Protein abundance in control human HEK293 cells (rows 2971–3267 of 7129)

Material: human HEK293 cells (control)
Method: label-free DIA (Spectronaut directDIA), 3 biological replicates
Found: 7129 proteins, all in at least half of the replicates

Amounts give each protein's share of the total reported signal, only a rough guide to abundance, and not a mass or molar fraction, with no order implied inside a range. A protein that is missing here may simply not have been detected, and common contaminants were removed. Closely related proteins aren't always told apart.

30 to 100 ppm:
symbol	protein
ABCF2	ATP-binding cassette sub-family F member 2
ACBD5	Acyl-CoA-binding domain-containing protein 5
ACOT8	Acyl-coenzyme A thioesterase 8
ADAM9	Disintegrin and metalloproteinase domain-containing protein 9
ADD2	Beta-adducin
ADI1	Acireductone dioxygenase
AFG2A	ATPase family gene 2 protein homolog A
AGPAT1	1-acyl-sn-glycerol-3-phosphate acyltransferase alpha
AGRN	Agrin
AIDA	Axin interactor, dorsalization-associated protein
AKAP8L	A-kinase anchor protein 8-like
ANK3	Ankyrin-3
ANXA4	Annexin A4
APOE	Apolipoprotein E
ARF6	ADP-ribosylation factor 6
ARFGAP1	ADP-ribosylation factor GTPase-activating protein 1
ARFIP1	Arfaptin-1
ARIH1	E3 ubiquitin-protein ligase ARIH1
ARL2BP	ADP-ribosylation factor-like protein 2-binding protein
ARL6IP6	ADP-ribosylation factor-like protein 6-interacting protein 6
ARMC1	Armadillo repeat-containing protein 1
ARMC6	Armadillo repeat-containing protein 6
ATG3	Ubiquitin-like-conjugating enzyme ATG3
BAK1	Bcl-2 homologous antagonist/killer
BCL7C	B-cell CLL/lymphoma 7 protein family member C
BCOR	BCL-6 corepressor
BIRC6	Dual E2 ubiquitin-conjugating enzyme/E3 ubiquitin-protein ligase BIRC6
BPNT1	3'(2'),5'-bisphosphate nucleotidase 1
BPTF	Nucleosome-remodeling factor subunit BPTF
BRD3	Bromodomain-containing protein 3
BRD8	Bromodomain-containing protein 8
BTN2A1	Butyrophilin subfamily 2 member A1
C11orf98	Uncharacterized protein C11orf98
C19orf25	UPF0449 protein C19orf25
C2orf49	Ashwin
C4A	Complement C4-A
CAB39	Calcium-binding protein 39
CACNA2D1	Voltage-dependent calcium channel subunit alpha-2/delta-1
CAMKMT	Calmodulin-lysine N-methyltransferase
CAMLG	Guided entry of tail-anchored proteins factor CAMLG
CAPN1	Calpain-1 catalytic subunit
CBLL1	E3 ubiquitin-protein ligase Hakai
CD46	Membrane cofactor protein
CDC16	Cell division cycle protein 16 homolog
CDK12	Cyclin-dependent kinase 12
CDK9	Cyclin-dependent kinase 9
CEMIP2	Cell surface hyaluronidase CEMIP2
CENPB	Major centromere autoantigen B
CENPF	Centromere protein F
CERS6	Ceramide synthase 6
CETN2	Centrin-2
CHCHD6	MICOS complex subunit MIC25
CIAO2B	Cytosolic iron-sulfur assembly component 2B
CKAP2	Cytoskeleton-associated protein 2
CLASP1	CLIP-associating protein 1
CLU	Clusterin
CMTR1	Cap-specific mRNA (nucleoside-2'-O-)-methyltransferase 1
CNNM2	Metal transporter CNNM2
COMMD3	COMM domain-containing protein 3
COPG2	Coatomer subunit gamma-2
COX19	Cytochrome c oxidase assembly protein COX19
COX20	Cytochrome c oxidase assembly protein COX20, mitochondrial
COX7A2L	Cytochrome c oxidase subunit 7A2-like, mitochondrial
CREG1	Protein CREG1
CUL2	Cullin-2
CWC25	Pre-mRNA-splicing factor CWC25 homolog
CWF19L1	CWF19-like protein 1
CYFIP2	Cytoplasmic FMR1-interacting protein 2
DCK	Deoxycytidine kinase
DDX51	ATP-dependent RNA helicase DDX51
DFFA	DNA fragmentation factor subunit alpha
DHX16	Pre-mRNA-splicing factor ATP-dependent RNA helicase DHX16
DLGAP5	Disks large-associated protein 5
DMD	Dystrophin
DNAJB6	DnaJ homolog subfamily B member 6
DNAJC1	DnaJ homolog subfamily C member 1
DNAJC2	DnaJ homolog subfamily C member 2
DPY19L3	Protein C-mannosyl-transferase DPY19L3
ECD	Protein ecdysoneless homolog
ECPAS	Proteasome adapter and scaffold protein ECM29
EHMT1	Histone-lysine N-methyltransferase EHMT1
EHMT2	Histone-lysine N-methyltransferase EHMT2
EIF2B4	Translation initiation factor eIF2B subunit delta
ELMOD2	ELMO domain-containing protein 2
ERCC2	General transcription and DNA repair factor IIH helicase subunit XPD
ERVK3-1	Endogenous retrovirus group K3 member 1
EXOC2	Exocyst complex component 2
EXOC4	Exocyst complex component 4
EXOC6	Exocyst complex component 6
FAM169A	Soluble lamin-associated protein of 75 kDa
FBXO22	F-box only protein 22
FCF1	rRNA-processing protein FCF1 homolog
FKBP14	Peptidyl-prolyl cis-trans isomerase FKBP14
FLII	Protein flightless-1 homolog
FNBP4	Formin-binding protein 4
FZD7	Frizzled-7
GCLC	Glutamate--cysteine ligase catalytic subunit
GCLM	Glutamate--cysteine ligase regulatory subunit
GET1	Guided entry of tail-anchored proteins factor 1
GGA1	ADP-ribosylation factor-binding protein GGA1
GGCX	Vitamin K-dependent gamma-carboxylase
GINS2	DNA replication complex GINS protein PSF2
GMDS	GDP-mannose 4,6 dehydratase
GNPAT	Dihydroxyacetone phosphate acyltransferase
GOLM1	Golgi membrane protein 1
GOLM2	Protein GOLM2
GOLPH3	Golgi phosphoprotein 3
GOPC	Golgi-associated PDZ and coiled-coil motif-containing protein
GPATCH8	G patch domain-containing protein 8
GSTM3	Glutathione S-transferase Mu 3
GTF2F1	General transcription factor IIF subunit 1
GTF2F2	General transcription factor IIF subunit 2
GUSB	Beta-glucuronidase
HAUS2	HAUS augmin-like complex subunit 2
HAUS6	HAUS augmin-like complex subunit 6
HECTD1	E3 ubiquitin-protein ligase HECTD1
HEXIM1	Protein HEXIM1
HGH1	Protein HGH1 homolog
HIKESHI	Protein Hikeshi
HIP1	Huntingtin-interacting protein 1
HNRNPH2	Heterogeneous nuclear ribonucleoprotein H2
HSBP1	Heat shock factor-binding protein 1
HTATIP2	Protein HTATIP2
HTT	Huntingtin
INA	Alpha-internexin
IRF2BP2	Interferon regulatory factor 2-binding protein 2
ITPR2	Inositol 1,4,5-trisphosphate-gated calcium channel ITPR2
ITPRID2	Protein ITPRID2
ITSN2	Intersectin-2
KATNA1	Katanin p60 ATPase-containing subunit A1
KDM2A	Lysine-specific demethylase 2A
KDSR	3-ketodihydrosphingosine reductase
KIF14	Kinesin-like protein KIF14
KIF20A	Kinesin-like protein KIF20A
LENG8	Leukocyte receptor cluster member 8
LONP2	Lon protease homolog 2, peroxisomal
LTN1	E3 ubiquitin-protein ligase listerin
MANBA	Beta-mannosidase
MAP2K2	Dual specificity mitogen-activated protein kinase kinase 2
MAP4K4	Mitogen-activated protein kinase kinase kinase kinase 4
MBD1	Methyl-CpG-binding domain protein 1
MBD2	Methyl-CpG-binding domain protein 2
MBNL1	Muscleblind-like protein 1
MCMBP	Mini-chromosome maintenance complex-binding protein
MCRIP1	Mapk-regulated corepressor-interacting protein 1
MCUR1	Mitochondrial calcium uniporter regulator 1
MEA1	Male-enhanced antigen 1
MED15	Mediator of RNA polymerase II transcription subunit 15
MIA2	Melanoma inhibitory activity protein 2
MICALL1	MICAL-like protein 1
MORC2	ATPase MORC2
MOSPD2	Motile sperm domain-containing protein 2
MPP2	MAGUK p55 subfamily member 2
MRPL27	Large ribosomal subunit protein bL27m
MRPL57	Large ribosomal subunit protein mL63
MRPS12	Small ribosomal subunit protein uS12m
MRPS21	Small ribosomal subunit protein bS21m
MSI1	RNA-binding protein Musashi homolog 1
MSL2	E3 ubiquitin-protein ligase MSL2
MSL3	MSL complex subunit 3
MST1R	Macrophage-stimulating protein receptor
NAT14	Probable N-acetyltransferase 14
NCOA6	Nuclear receptor coactivator 6
NDRG3	Protein NDRG3
NDUFA11	NADH dehydrogenase [ubiquinone] 1 alpha subcomplex subunit 11
NELFA	Negative elongation factor A
NIP7	60S ribosome subunit biogenesis protein NIP7 homolog
NIT2	Omega-amidase NIT2
NR2F1	COUP transcription factor 1
NRF1	Nuclear respiratory factor 1
NSA2	Ribosome biogenesis protein NSA2 homolog
OGFR	Opioid growth factor receptor
OPA3	Optic atrophy 3 protein
ORC2	Origin recognition complex subunit 2
OS9	Protein OS-9
OSBPL9	Oxysterol-binding protein-related protein 9
PAIP2	Polyadenylate-binding protein-interacting protein 2
PARD3	Partitioning defective 3 homolog
PCGF1	Polycomb group RING finger protein 1
PCLAF	PCNA-associated factor
PCM1	Pericentriolar material 1 protein
PDK1	[Pyruvate dehydrogenase (acetyl-transferring)] kinase isozyme 1, mitochondrial
PHKB	Phosphorylase b kinase regulatory subunit beta
PIGT	GPI-anchor transamidase component PIGT
PIGU	GPI-anchor transamidase component PIGU
PKP4	Plakophilin-4
PLRG1	Pleiotropic regulator 1
PLS1	Plastin-1
PMVK	Phosphomevalonate kinase
PNISR	Arginine/serine-rich protein PNISR
PNPLA6	Patatin-like phospholipase domain-containing protein 6
PNPO	Pyridoxine-5'-phosphate oxidase
POLD2	DNA polymerase delta subunit 2
POLG2	DNA polymerase subunit gamma-2
POLR2H	DNA-directed RNA polymerases I, II, and III subunit RPABC3
POMGNT2	Protein O-linked-mannose beta-1,4-N-acetylglucosaminyltransferase 2
POP1	Ribonucleases P/MRP protein subunit POP1
PPCS	Phosphopantothenate--cysteine ligase
PPIC	Peptidyl-prolyl cis-trans isomerase C
PPIE	Peptidyl-prolyl cis-trans isomerase E
PPIG	Peptidyl-prolyl cis-trans isomerase G
PPIL2	RING-type E3 ubiquitin-protein ligase PPIL2
PPM1F	Protein phosphatase 1F
PPP1R2	Protein phosphatase inhibitor 2
PPP3R1	Calcineurin subunit B type 1
PPP6R1	Serine/threonine-protein phosphatase 6 regulatory subunit 1
PPP6R3	Serine/threonine-protein phosphatase 6 regulatory subunit 3
PREB	Guanine nucleotide-exchange factor SEC12
PROCR	Endothelial protein C receptor
PSMD12	26S proteasome non-ATPase regulatory subunit 12
PYM1	Partner of Y14 and mago
RAB11FIP1	Rab11 family-interacting protein 1
RAB12	Ras-related protein Rab-12
RAB13	Ras-related protein Rab-13
RAB27A	Ras-related protein Rab-27A
RAB4B	Ras-related protein Rab-4B
RABAC1	Prenylated Rab acceptor protein 1
RABIF	Guanine nucleotide exchange factor MSS4
RAC1	Ras-related C3 botulinum toxin substrate 1
RAI1	Retinoic acid-induced protein 1
RAI14	Ankycorbin
RBM7	RNA-binding protein 7
RFC1	Replication factor C subunit 1
RIC8A	Chaperone Ric-8A
RO60	RNA-binding protein RO60
RPS6KB1	Ribosomal protein S6 kinase beta-1
RPUSD3	Mitochondrial mRNA pseudouridine synthase RPUSD3
RSRC1	Serine/Arginine-related protein 53
RUSF1	RUS family member 1
S100A13	Protein S100-A13
SAMHD1	Deoxynucleoside triphosphate triphosphohydrolase SAMHD1
SCYL2	SCY1-like protein 2
SDHD	Succinate dehydrogenase [ubiquinone] cytochrome b small subunit, mitochondrial
SEC16A	Protein transport protein Sec16A
SEC24A	Protein transport protein Sec24A
SH3GLB2	Endophilin-B2
SLC1A3	Excitatory amino acid transporter 1
SLC20A1	Sodium-dependent phosphate transporter 1
SLC25A21	Mitochondrial 2-oxodicarboxylate carrier
SLC37A4	Glucose-6-phosphate exchanger SLC37A4
SLC38A2	Sodium-coupled neutral amino acid symporter 2
SMAD3	Mothers against decapentaplegic homolog 3
SMAD4	Mothers against decapentaplegic homolog 4
SNX6	Sorting nexin-6
SOAT1	Sterol O-acyltransferase 1
SPIN1	Spindlin-1
SPINT2	Kunitz-type protease inhibitor 2
SPNS1	Protein spinster homolog 1
SPTY2D1	Protein SPT2 homolog
SRCAP	Helicase SRCAP
STARD3NL	STARD3 N-terminal-like protein
STEEP1	STING ER exit protein
STK35	Serine/threonine-protein kinase 35
STRIP1	Striatin-interacting protein 1
STRN3	Striatin-3
STRN4	Striatin-4
STX3	Syntaxin-3
SUGP1	SURP and G-patch domain-containing protein 1
SUMF2	Inactive C-alpha-formylglycine-generating enzyme 2
SYVN1	E3 ubiquitin-protein ligase synoviolin
TAPBP	Tapasin
TBC1D10B	TBC1 domain family member 10B
TBC1D15	TBC1 domain family member 15
TBC1D4	TBC1 domain family member 4
TERF2	Telomeric repeat-binding factor 2
TFAP2A	Transcription factor AP-2-alpha
TFCP2	Alpha-globin transcription factor CP2
THEM6	Protein THEM6
TIPRL	TIP41-like protein
TMED1	Transmembrane emp24 domain-containing protein 1
TMEM165	Putative divalent cation/proton antiporter TMEM165
TMEM209	Transmembrane protein 209
TMEM245	Transmembrane protein 245
TMEM41B	Transmembrane protein 41B
TMEM70	Transmembrane protein 70, mitochondrial
TOR3A	Torsin-3A
TRMT2A	tRNA (uracil-5-)-methyltransferase homolog A
TSNAX	Translin-associated protein X
TSPYL1	Testis-specific Y-encoded-like protein 1
TXNDC15	Thioredoxin domain-containing protein 15
UBE2A	Ubiquitin-conjugating enzyme E2 A
UBE2R2	Ubiquitin-conjugating enzyme E2 R2
UBE2Z	Ubiquitin-conjugating enzyme E2 Z
UBLCP1	Ubiquitin-like domain-containing CTD phosphatase 1
UCHL3	Ubiquitin carboxyl-terminal hydrolase isozyme L3
UTP25	U3 small nucleolar RNA-associated protein 25 homolog
UXT	Protein UXT
VARS2	Valine--tRNA ligase, mitochondrial
WARS2	Tryptophan--tRNA ligase, mitochondrial
WDR44	WD repeat-containing protein 44
XRN1	5'-3' exoribonuclease 1
YIPF5	Protein YIPF5
ZBTB33	Transcriptional regulator Kaiso
ZC3H4	Zinc finger CCCH domain-containing protein 4
ZDHHC20	Palmitoyltransferase ZDHHC20
ZNF346	Zinc finger protein 346
ZNF592	Zinc finger protein 592